**PC 12:0_12:0**

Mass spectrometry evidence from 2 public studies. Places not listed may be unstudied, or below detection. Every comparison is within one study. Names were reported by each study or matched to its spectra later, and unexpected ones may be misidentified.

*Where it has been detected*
* liver (Macaca fascicularis)  1 study
* hepatic portal vein serum (Macaca fascicularis)  1 study

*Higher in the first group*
* lauric acid-rich diet vs normal chow, both with vehicle, in plasma of female mice with experimental autoimmune encephalomyelitis: 470-fold (n=9)